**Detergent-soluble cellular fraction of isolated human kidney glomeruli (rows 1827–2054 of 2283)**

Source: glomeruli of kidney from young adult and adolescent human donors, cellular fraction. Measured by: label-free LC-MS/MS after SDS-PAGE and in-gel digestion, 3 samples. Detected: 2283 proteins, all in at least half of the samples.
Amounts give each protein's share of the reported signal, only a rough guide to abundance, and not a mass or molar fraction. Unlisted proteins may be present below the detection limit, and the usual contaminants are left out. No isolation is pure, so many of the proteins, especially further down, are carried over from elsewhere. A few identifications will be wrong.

TMEM26 (Transmembrane protein 26) [H7BXI3]  17 ppm
MRPS27 (cDNA FLJ53652, highly similar to Mitochondrial 28S ribosomal protein S27) [B4DT94]  17 ppm
TPBG (Trophoblast glycoprotein) [Q13641]  17 ppm, annotated in: cell membrane
GPAT3 (Glycerol-3-phosphate acyltransferase 3) [Q53EU6]  17 ppm, detected in 2 of 3, annotated in: endoplasmic reticulum
LAMTOR3 (Ragulator complex protein LAMTOR3) [Q9UHA4]  17 ppm, annotated in: late endosome membrane
INPP5A (Type I inositol 1,4,5-trisphosphate 5-phosphatase) [Q5T1B5]  17 ppm
CAB39 (Calcium-binding protein 39) [Q9Y376]  17 ppm, annotated in: cytoplasm
TMEM106B (TMEM106B protein) [Q8N353]  17 ppm
LDHD (Probable D-lactate dehydrogenase, mitochondrial) [Q86WU2]  17 ppm, annotated in: mitochondrion
HAO2 (2-Hydroxyacid oxidase 2) [Q9NYQ3]  16 ppm, annotated in: peroxisome
MRPS23 (28S ribosomal protein S23, mitochondrial) [J3QLR8]  16 ppm
GNG2 (Guanine nucleotide-binding protein G(I)/G(S)/G(O) subunit gamma-2) [P59768]  16 ppm, annotated in: cell membrane
PSMC3 (26S proteasome regulatory subunit 6A) [P17980]  16 ppm, annotated in: cytoplasm and nucleus
NCL (nucleolin, isoform CRA_c) [B3KM80]  16 ppm
APOL2 (Apolipoprotein L, 2, isoform CRA_a) [A0A024R1M8]  16 ppm
ECM1 (Extracellular matrix protein 1) [Q16610]  16 ppm, annotated in: secreted and extracellular space
DEGS1 (Sphingolipid delta(4)-desaturase DES1) [O15121]  16 ppm, annotated in: mitochondrion and endoplasmic reticulum
XPO1 (Exportin-1) [O14980]  16 ppm, annotated in: cytoplasm and nucleus
SLC5A1 (SLC5A1 protein) [A4QPH0]  16 ppm, detected in 2 of 3
SET (Protein SET) [Q01105]  16 ppm, annotated in: cytoplasm and cytosol
CACNA2D1 (Dihydropyridine receptor alpha 2 subunit) [Q9UIU0]  16 ppm
SEC23A (protein transport protein Sec23A) [F5H365]  16 ppm
VWA8 (von Willebrand factor A domain-containing protein 8) [A3KMH1]  16 ppm, annotated in: mitochondrion and peroxisome
CHCHD6 (MICOS complex subunit) [J3QTA6]  16 ppm
FBXO21 (cDNA FLJ90233 fis, clone NT2RM2000514, highly similar to F-box only protein 21) [B3KQC8]  16 ppm
HRG (Histidine-rich glycoprotein) [P04196]  16 ppm, annotated in: secreted
EEF1D (Elongation factor 1-delta) [P29692]  16 ppm, annotated in: nucleus
CADM1 (Cell adhesion molecule 1) [Q9BY67]  16 ppm, annotated in: cell membrane and synapse
BCL2L1 (bcl-2-like protein 1) [Q5QP56]  16 ppm
NDUFS4 (NADH dehydrogenase [ubiquinone] iron-sulfur protein 4, mitochondrial) [O43181]  16 ppm, annotated in: mitochondrion
CYBC1 (Essential for reactive oxygen species protein) [J3QRG5]  16 ppm
NOP56 (cDNA FLJ76962, highly similar to Homo sapiens nucleolar protein 5A (56kDa with KKE/D repeat) (NOL5A), mRNA) [A8K9K6]  16 ppm
PLXDC2 (Plexin domain-containing protein 2) [Q6UX71]  16 ppm, annotated in: membrane
PFN2 (Profilin) [B4DNH1]  16 ppm
STX3 (Syntaxin-3) [A0A0J9YW33]  16 ppm
MRPL37 (39S ribosomal protein L37, mitochondrial) [S4R369]  16 ppm
NEBL (cDNA FLJ39221 fis, clone OCBBF2006972, moderately similar to LIM AND SH3 DOMAIN PROTEIN 1) [Q8N8M3]  16 ppm
TPT1 (Translationally-controlled tumor protein) [Q5W0H4]  15 ppm
TMEM63A (cDNA FLJ12440 fis, clone NT2RM1000131, highly similar to Homo sapiens transmembrane protein 63A (TMEM63A), mRNA) [B3KMR6]  15 ppm
F8W809 (Thioredoxin reductase 1, cytoplasmic)  15 ppm
SLC26A1 (Sulfate anion transporter 1) [Q9H2B4]  15 ppm, annotated in: cell membrane and basolateral cell membrane
HSPA2 (Heat shock-related 70 kDa protein 2) [P54652]  15 ppm, annotated in: cytoplasm and cytoskeleton
PSMD2 (26S proteasome non-ATPase regulatory subunit 2) [Q13200]  15 ppm
SEPT8 (Sept8 protein) [B7ZVZ1]  15 ppm
TPMT (Thiopurine S-methyltransferase) [Q9BS45]  15 ppm
HDGFL3 (Hepatoma-derived growth factor-related protein 3) [Q9Y3E1]  15 ppm, annotated in: nucleus
SLC22A11 (Solute carrier family 22 member 11) [Q9NSA0]  15 ppm, annotated in: cell membrane and apical cell membrane
RELL1 (RELT-like protein 1) [Q8IUW5]  15 ppm, annotated in: cell membrane
PDGFRA (Platelet-derived growth factor receptor alpha) [P16234]  15 ppm, detected in 2 of 3, annotated in: cell membrane and cell projection
INF2 (Inverted formin-2) [Q27J81]  15 ppm, annotated in: cytoplasm and perinuclear region
YIPF3 (Protein YIPF) [Q9HAM0]  15 ppm
BSND (Barttin) [Q8WZ55]  15 ppm, detected in 2 of 3, annotated in: basolateral cell membrane
CAMP (Cathelicidin antimicrobial peptide) [P49913]  15 ppm, annotated in: secreted and vesicle
INPP5K (cDNA FLJ57541, highly similar to Skeletal muscle and kidney-enriched inositol phosphatase) [B7Z4V9]  15 ppm
TAMM41 (Phosphatidate cytidylyltransferase, mitochondrial) [Q96BW9]  15 ppm, annotated in: mitochondrion
AP1B1 (cDNA FLJ56967, highly similar to Adapter-relatedprotein complex 1 beta-1 subunit) [B4DG47]  15 ppm
AIMP2 (Aminoacyl tRNA synthase complex-interacting multifunctional protein 2) [Q13155]  15 ppm, annotated in: cytoplasm and cytosol
CFL2 (Cofilin-2) [Q9Y281]  15 ppm, annotated in: nucleus and cytoplasm
PDK3 ([Pyruvate dehydrogenase (acetyl-transferring)] kinase isozyme 3, mitochondrial) [Q15120]  15 ppm, annotated in: mitochondrion
ITGAM (Integrin alpha-M) [P11215]  15 ppm, annotated in: cell membrane and membrane raft
STEAP3 (Metalloreductase STEAP3) [Q658P3]  15 ppm, annotated in: endosome membrane
EI24 (Etoposide-induced protein 2.4 homolog) [E9PM05]  15 ppm
PSMB9 (Proteasome subunit beta type) [A2ACR1]  15 ppm
PFKM (ATP-dependent 6-phosphofructokinase, muscle type) [P08237]  15 ppm, annotated in: cytoplasm
DPP3 (dipeptidyl peptidase 3) [G3V180]  15 ppm
PAFAH2 (Platelet-activating factor acetylhydrolase 2, cytoplasmic) [Q99487]  15 ppm, annotated in: cytoplasm and membrane
ADH6 (Alcohol dehydrogenase 6) [P28332]  15 ppm, annotated in: cytoplasm
HVCN1 (Voltage-gated hydrogen channel 1) [Q96D96]  14 ppm, annotated in: cell membrane and apical cell membrane
OMA1 (Metalloendopeptidase OMA1, mitochondrial) [Q96E52]  14 ppm, annotated in: mitochondrion
MRPS34 (Mitochondrial 28S ribosomal protein S34) [A4UCR9]  14 ppm
HSPH1 (Heat shock protein 105 kDa) [Q92598]  14 ppm, annotated in: cytoplasm
MOCS1 (Molybdenum cofactor biosynthesis protein 1) [Q9NZB8]  14 ppm
GSDMA (Gasdermin-A) [Q96QA5]  14 ppm, annotated in: cytoplasm and perinuclear region
PITPNB (Phosphatidylinositol transfer protein beta isoform) [P48739]  14 ppm, annotated in: Golgi and endoplasmic reticulum
MICU2 (Calcium uptake protein 2, mitochondrial) [Q8IYU8]  14 ppm, annotated in: mitochondrion
SEC31A (Protein transport protein Sec31A) [D6REX3]  14 ppm
H1-5 (Histone H1.5) [P16401]  14 ppm, annotated in: nucleus and chromosome
STIP1 (cDNA FLJ76863, highly similar to Homo sapiens stress-induced-phosphoprotein 1 (Hsp70/Hsp90-organizing protein) (STIP1), mRNA) [A8K690]  14 ppm
RBKS (Ribokinase) [Q9H477]  14 ppm, annotated in: cytoplasm and nucleus
DNAJA3 (DnaJ homolog subfamily A member 3, mitochondrial) [Q96EY1]  14 ppm, annotated in: mitochondrion and cytoplasm
PPM1A (Protein phosphatase 1A) [P35813]  14 ppm, annotated in: nucleus and cytoplasm
PAFAH1B1 (Platelet-activating factor acetylhydrolase IB subunit beta) [P43034]  14 ppm, annotated in: cytoplasm and cytoskeleton
DDX18 (ATP-dependent RNA helicase DDX18) [Q9NVP1]  14 ppm, annotated in: nucleus and nucleolus
PDLIM7 (PDZ and LIM domain protein 7) [Q9NR12]  14 ppm, annotated in: cytoplasm and cytoskeleton
EGF (Alternative protein EGF) [L8EC91]  14 ppm
COLGALT1 (Procollagen galactosyltransferase 1) [Q8NBJ5]  14 ppm, annotated in: endoplasmic reticulum
CLCC1 (Chloride channel CLIC-like protein 1) [Q96S66]  14 ppm, annotated in: endoplasmic reticulum
CARD19 (Caspase recruitment domain-containing protein 19) [Q96LW7]  14 ppm, annotated in: nucleus and endoplasmic reticulum
FZD1 (cDNA, FLJ95923, highly similar to Homo sapiens frizzled homolog 1 (Drosophila) (FZD1), mRNA) [B2RC95]  14 ppm
DDX5 (cDNA FLJ53366, highly similar to Probable ATP-dependent RNA helicase DDX5) [B4DN41]  14 ppm
TSPAN33 (Tetraspanin-33) [Q86UF1]  14 ppm, annotated in: cell membrane and cell junction
CLDN1 (Claudin) [B4DLC3]  14 ppm
PRPS1 (Ribose-phosphate pyrophosphokinase 1) [P60891]  14 ppm
UACA (Uveal autoantigen with coiled-coil domains and ankyrin repeats) [H0YN48]  14 ppm
ARMT1 (Damage-control phosphatase ARMT1) [Q9H993]  14 ppm, detected in 2 of 3
FAS (CD95 antigen) [Q8IUB6]  14 ppm, detected in 2 of 3
TARS (cDNA, FLJ96812, highly similar to Homo sapiens threonyl-tRNA synthetase (TARS), mRNA) [B2RDX5]  14 ppm, detected in 2 of 3
SLC17A5 (Solute carrier family 17 (Anion/sugar transporter), member 5, isoform CRA_a) [H0UI05]  14 ppm
ST3GAL1 (CMP-N-acetylneuraminate-beta-galactosamide-alpha-2,3-sialyltransferase 1) [Q11201]  13 ppm, annotated in: Golgi and secreted
SYNE2 (Nesprin-2) [G3V5X4]  13 ppm
THEM4 (Acyl-coenzyme A thioesterase THEM4) [Q5T1C6]  13 ppm, annotated in: cell membrane and cell projection
NUDC (Nuclear migration protein nudC) [Q9Y266]  13 ppm, annotated in: cytoplasm and cytoskeleton
CFH (hCG40889, isoform CRA_b) [A0A024R962]  13 ppm
FDPS (Farnesyl pyrophosphate synthase) [P14324]  13 ppm, annotated in: cytoplasm
COQ6 (cDNA FLJ58993, highly similar to Ubiquinone biosynthesis monooxygenase COQ6) [B7Z357]  13 ppm
PTDSS2 (Phosphatidylserine synthase 2) [Q9BVG9]  13 ppm, annotated in: endoplasmic reticulum
RMDN3 (Regulator of microtubule dynamics protein 3) [Q96TC7]  13 ppm, annotated in: mitochondrion and cytoplasm
SEPSECS (O-phosphoseryl-tRNA(Sec) selenium transferase) [A1A4F3]  13 ppm
NUP107 (Nuclear pore complex protein Nup107) [P57740]  13 ppm, detected in 2 of 3, annotated in: nucleus and nuclear pore complex
MRPL10 (mitochondrial ribosomal protein L10, isoform CRA_d) [B4DEH0]  13 ppm
TMOD3 (Uncharacterized protein DKFZp686E1899) [Q5HYL6]  13 ppm
A0A0A0MR09 (Tyrosine-protein phosphatase non-receptor type 9)  13 ppm
NDUFAF2 (NADH dehydrogenase 1 alpha subcomplex assembly factor 2 isoform 4) [A0A0S2Z5U2]  13 ppm
AP3B1 (cDNA FLJ51426, highly similar to Adapter-related protein complex 3 beta-1 subunit) [B4E0B2]  13 ppm
IYD (Iodotyrosine deiodinase 1) [Q6PHW0]  13 ppm, annotated in: cell membrane and cytoplasmic vesicle membrane
RAB27A (RAB27A protein) [Q6IAS8]  13 ppm
ADAM17 (Disintegrin and metalloproteinase domain-containing protein 17) [P78536]  13 ppm, annotated in: cell membrane
RRBP1 (Ribosome-binding protein 1) [Q9P2E9]  13 ppm, annotated in: endoplasmic reticulum
SLC25A15 (cDNA, FLJ94171, highly similar to Homo sapiens solute carrier family 25 (mitochondrial carrier) [B2R921]  13 ppm
EIF3F (Eukaryotic translation initiation factor 3 subunit F) [B3KSH1]  13 ppm
PTRH2 (Peptidyl-tRNA hydrolase 2, mitochondrial) [J3KQ48]  13 ppm
YKT6 (Synaptobrevin homolog YKT6) [O15498]  13 ppm, annotated in: cytoplasm and cytosol
VAC14 (Protein VAC14 homolog) [Q08AM6]  13 ppm, annotated in: endosome membrane and microsome membrane
YIPF4 (Protein YIPF4) [Q9BSR8]  13 ppm, annotated in: Golgi
RPL13 (Large ribosomal subunit protein eL13) [P26373]  13 ppm, annotated in: cytoplasm
ADD1 (Alpha-adducin) [E7ENY0]  13 ppm
SLC22A2 (Solute carrier family 22 member 2) [O15244]  13 ppm, annotated in: basolateral cell membrane and basal cell membrane
MECR (Enoyl-[acyl-carrier-protein] reductase, mitochondrial) [Q9BV79]  13 ppm, annotated in: mitochondrion and cytoplasm
MMAB (Cob(I)yrinic acid a,c-diamide adenosyltransferase, mitochondrial) [F5H4Z7]  13 ppm
FOLH1 (Glutamate carboxypeptidase 2) [Q04609]  13 ppm, annotated in: cell membrane and cytoplasm
CYP4X1 (Cytochrome P450 4X1) [Q8N118]  13 ppm, annotated in: endoplasmic reticulum and microsome membrane
ARVCF (Armadillo repeat gene deletes in velocardiofacial syndrome) [B9EH95]  13 ppm
TAPT1 [B4DR99]  13 ppm
DTNB (Dystrobrevin) [B7Z6A9]  13 ppm, detected in 2 of 3
UBE2L3 (Ubiquitin-conjugating enzyme E2 L3) [P68036]  13 ppm, annotated in: nucleus and cytoplasm
PTPMT1 (Phosphatidylglycerophosphatase and protein-tyrosine phosphatase 1) [Q8WUK0]  13 ppm, annotated in: mitochondrion
JAM3 (Junctional adhesion molecule C) [Q9BX67]  12 ppm, annotated in: cell membrane and cell junction
TOP1 (topoisomerase (DNA) I) [B9EG90]  12 ppm, detected in 2 of 3
TMEM143 (Transmembrane protein 143) [Q96AN5]  12 ppm, annotated in: membrane
XPNPEP1 (Xaa-Pro aminopeptidase 1) [Q9NQW7]  12 ppm, annotated in: cytoplasm and cytosol
RPL24 (Large ribosomal subunit protein eL24) [P83731]  12 ppm, annotated in: cytoplasm
HSPA13 (Heat shock 70 kDa protein 13) [P48723]  12 ppm, annotated in: microsome and endoplasmic reticulum
MRPL41 (Large ribosomal subunit protein mL41) [Q8IXM3]  12 ppm, annotated in: mitochondrion
PRPF40A (cDNA FLJ59286, highly similar to Pre-mRNA-processing factor 40 homolog A) [B4DPY2]  12 ppm
PTGES3 (Prostaglandin E synthase 3) [A0A087WYT3]  12 ppm
ALOX5AP (Arachidonate 5-lipoxygenase-activating protein) [A0A087WW23]  12 ppm
TWF2 (Twinfilin-2) [D6RG15]  12 ppm
CCDC127 (Coiled-coil domain-containing protein 127) [Q96BQ5]  12 ppm
EMILIN1 (EMILIN-1) [Q9Y6C2]  12 ppm, annotated in: secreted and extracellular space
SGPL1 (Sphingosine-1-phosphate lyase 1) [O95470]  12 ppm, annotated in: endoplasmic reticulum
SLC7A7 (cDNA FLJ53460, highly similar to Y+L amino acid transporter 1) [B4DVT0]  12 ppm
YARS2 (Tyrosine--tRNA ligase, mitochondrial) [Q9Y2Z4]  12 ppm, annotated in: mitochondrion
TRPV2 (Transient receptor potential cation channel subfamily V member 2) [Q9Y5S1]  12 ppm, annotated in: cell membrane and cytoplasm
RRP12 (RRP12-like protein) [Q5JTH9]  12 ppm, annotated in: nucleus and nucleolus
MRPL19 (cDNA FLJ76832, highly similar to Homo sapiens mitochondrial ribosomal protein L19 (MRPL19), mRNA) [A8K5D5]  12 ppm
TRPM4 (Transient receptor potential cation channel subfamily M member 4) [Q8TD43]  12 ppm, annotated in: cell membrane and endoplasmic reticulum
MATN2 (matrilin 2, isoform CRA_a) [A0A024R9H1]  12 ppm
NDUFV3 (cDNA FLJ31479 fis, clone NT2NE2001634, moderately similar to NADH-UBIQUINONE OXIDOREDUCTASE 9 KD SUBUNIT) [Q96DP0]  12 ppm
ERLEC1 (Endoplasmic reticulum lectin 1) [Q96DZ1]  12 ppm, annotated in: endoplasmic reticulum
SLC6A13 (Sodium- and chloride-dependent GABA transporter 2) [Q9NSD5]  12 ppm, annotated in: cell membrane and basolateral cell membrane
SBSPON (Somatomedin-B and thrombospondin type-1 domain-containing protein) [Q8IVN8]  12 ppm, annotated in: secreted and extracellular space
CAVIN2 (Caveolae-associated protein 2) [O95810]  11 ppm, annotated in: cytoplasm and cytosol
SLC25A42 (Mitochondrial coenzyme A transporter SLC25A42) [Q86VD7]  11 ppm, annotated in: mitochondrion
BTN3A2 (Butyrophilin subfamily 3 member A2) [P78410]  11 ppm, annotated in: cell membrane
A0A0A0MS54 (cAMP-dependent protein kinase catalytic subunit beta)  11 ppm
ACSF3 (Acyl-CoA synthetase family member 3, mitochondrial) [F5H5A1]  11 ppm
MYH11 (Myosin-11) [P35749]  11 ppm, detected in 2 of 3, annotated in: melanosome
QARS (cDNA FLJ54453, highly similar to Glutaminyl-tRNA synthetase) [B4DNN3]  11 ppm
RAB35 (Ras-related protein Rab-35) [F5H157]  11 ppm
ABCB10 (ATP-binding cassette sub-family B member 10, mitochondrial) [Q9NRK6]  11 ppm, annotated in: mitochondrion
ITGB4 (Integrin beta) [B7ZLD8]  11 ppm
ATL1 (Atlastin-1) [Q8WXF7]  11 ppm, detected in 2 of 3, annotated in: endoplasmic reticulum and Golgi
TMEM147 (BOS complex subunit TMEM147) [Q9BVK8]  11 ppm, annotated in: endoplasmic reticulum and nucleus
ATP11B (Phospholipid-transporting ATPase IF) [Q9Y2G3]  11 ppm, annotated in: recycling endosome membrane and early endosome
ARL8A (ADP-ribosylation factor-like protein 8A) [Q96BM9]  11 ppm, annotated in: late endosome membrane and lysosome
ICMT (Protein-S-isoprenylcysteine O-methyltransferase) [O60725]  11 ppm, annotated in: endoplasmic reticulum
FDFT1 (squalene synthase) [E9PNM1]  11 ppm
NIF3L1 (NIF3-like protein 1) [E7EXA3]  11 ppm
PTPRA (Receptor-type tyrosine-protein phosphatase) [A0A1S5UZ22]  11 ppm
REG1A (Lithostathine-1-alpha) [P05451]  11 ppm, annotated in: secreted
SMS (Spermine synthase) [H7C2R7]  11 ppm
WASF2 (Actin-binding protein WASF2) [Q9Y6W5]  11 ppm, annotated in: cytoplasm and cytoskeleton
C8G (Complement component C8 gamma chain) [P07360]  11 ppm, annotated in: secreted and target cell membrane
TMEM141 (Transmembrane protein 141) [Q96I45]  11 ppm, detected in 2 of 3, annotated in: membrane
PLOD2 (procollagen-lysine,2-oxoglutarate 5-dioxygenase 2) [E7ETU9]  11 ppm
SIGIRR (Single Ig IL-1-related receptor) [Q6IA17]  11 ppm, annotated in: membrane
MFSD6 [B7Z7Y2]  11 ppm
TNS3 (Tensin-3) [Q68CZ2]  11 ppm, annotated in: cell junction and focal adhesion
HNMT (Histamine N-methyltransferase) [P50135]  11 ppm, annotated in: cytoplasm
B4GALT1 (Beta-1,4-galactosyltransferase 1) [P15291]  11 ppm, annotated in: Golgi and cell membrane
ANTXR2 (ANTXR2 protein) [A4FUA5]  11 ppm
LANCL2 (cDNA FLJ38538 fis, clone HCHON2001407, highly similar to LanC-like protein 2) [B3KTN5]  11 ppm
ITGA9 (Integrin alpha-9) [Q13797]  11 ppm, annotated in: membrane
TRMT10C (tRNA methyltransferase 10 homolog C) [Q7L0Y3]  11 ppm, annotated in: mitochondrion
PRPF19 (Pre-mRNA-processing factor 19) [Q9UMS4]  11 ppm, annotated in: nucleus and nucleoplasm
MRPL17 (Large ribosomal subunit protein bL17m) [Q9NRX2]  11 ppm, annotated in: mitochondrion
SSB (autoantigen La) [B5BUB5]  10 ppm
MRPL38 (Large ribosomal subunit protein mL38) [Q96DV4]  10 ppm, annotated in: mitochondrion
PNPT1 (Polyribonucleotide nucleotidyltransferase 1, mitochondrial) [Q8TCS8]  10 ppm, annotated in: cytoplasm and mitochondrion
PROM2 (Prominin-2) [Q8N271]  10 ppm, detected in 2 of 3, annotated in: apical cell membrane and basolateral cell membrane
OLA1 (Obg-like ATPase 1) [Q9NTK5]  10 ppm, annotated in: cytoplasm and nucleus
CACYBP (Calcyclin-binding protein) [Q9HB71]  10 ppm, annotated in: nucleus and cytoplasm
LCN2 (Neutrophil gelatinase-associated lipocalin) [P80188]  10 ppm, annotated in: secreted and cytoplasmic granule lumen
TMEM50A (Transmembrane protein 50A) [O95807]  10 ppm, annotated in: membrane
NUP62 (nuclear pore glycoprotein p62) [M0QXN5]  10 ppm
PXMP4 (Peroxisomal membrane protein 4) [Q6FIF5]  10 ppm
LOC642255 (Diacylglycerol O-acyltransferase 1) [A0A0A0MR74]  10 ppm
RHBDF1 (Inactive rhomboid protein 1) [Q96CC6]  10 ppm, annotated in: endoplasmic reticulum and Golgi
CA4 (Carbonic anhydrase 4) [K7EKY5]  10 ppm
NAALADL2 (Inactive N-acetylated-alpha-linked acidic dipeptidase-like protein 2) [Q58DX5]  10 ppm, annotated in: membrane
SLC27A4 (Long-chain fatty acid transport protein 4) [Q6P1M0]  10 ppm, annotated in: endoplasmic reticulum
RPS8 (Small ribosomal subunit protein eS8) [P62241]  10 ppm, annotated in: cytoplasm and membrane
MRPL4 (39S ribosomal protein L4, mitochondrial) [K7ELF1]  10 ppm, detected in 2 of 3
GLUD2 (Glutamate dehydrogenase 2, mitochondrial) [P49448]  10 ppm, annotated in: mitochondrion
CPT1B (Cpt1B protein) [A5PLL0]  10 ppm
COMMD9 (COMM domain-containing protein 9) [E9PJ95]  10 ppm
AKAP12 (A-kinase anchor protein 12) [Q02952]  10 ppm, annotated in: cytoplasm and cell cortex
MRPS35 (Small ribosomal subunit protein mS35) [P82673]  10 ppm, annotated in: mitochondrion
ACTR10 (Actin-related protein 10) [Q9NZ32]  9.9 ppm, annotated in: cytoplasm and cytoskeleton
ACBD5 (KIAA1996 protein) [Q8NCM9]  9.9 ppm
NARS2 (Asparaginyl-tRNA synthetase) [Q96I59]  9.9 ppm, annotated in: mitochondrion
CTSL (Cathepsin L1) [A5PLM9]  9.8 ppm
TOR1A (torsin family 1, member A (torsin A), isoform CRA_a) [B4DGM9]  9.8 ppm
PKD2 (Polycystin-2) [Q13563]  9.8 ppm, annotated in: cell projection and cilium membrane
ILF3 (Interleukin enhancer-binding factor 3) [Q12906]  9.7 ppm, annotated in: nucleus and nucleolus
POLDIP2 (Polymerase delta-interacting protein 2) [Q9Y2S7]  9.7 ppm, annotated in: mitochondrion and nucleus
CFI (Complement factor I) [P05156]  9.5 ppm, annotated in: secreted and extracellular space
RTRAF (RNA transcription, translation and transport factor protein) [Q9Y224]  9.5 ppm, annotated in: nucleus and cytoplasm